CELE_Y38E10A.24 (Complex I-B12) in Caenorhabditis elegans

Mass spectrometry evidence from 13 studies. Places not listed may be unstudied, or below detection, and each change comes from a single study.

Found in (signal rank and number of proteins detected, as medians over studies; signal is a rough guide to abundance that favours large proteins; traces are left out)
• whole organism; no. 1300 of 4500 (3 studies, 1100 to 1900)
• whole body; no. 1700 of 5100 (3 studies, 1600 to 2000)
• intestine; no. 1400 of 2100 (1 study)
• whole animal; no. 2100 of 5000 (3 studies, 1700 to 2800)
• gonad; no. 1500 of 2500 (1 study)
• young adult; no. 2100 of 4900 (1 study)
• larva; no. 1800 of 3300 (1 study)
• dauer larva; no. 1800 of 3100 (1 study)

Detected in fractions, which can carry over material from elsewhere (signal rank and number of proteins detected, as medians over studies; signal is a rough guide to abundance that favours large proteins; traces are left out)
• whole animal, polysomes; no. 590 of 2900 (1 study)

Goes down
• day 6 vs day 0, wild type, in insoluble protein aggregates from Caenorhabditis elegans: quantified only in wt D0 (n=3)
• day 5 vs day 1 of adulthood, wild type, in whole adult C. elegans worms: 3× (n=4)

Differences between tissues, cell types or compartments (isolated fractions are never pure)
• gonad vs intestine, tissue pooled from five worms, in Caenorhabditis elegans: 2.4× lower (n=4)
• gonad vs intestine, in Caenorhabditis elegans: 2.9× lower (n=3)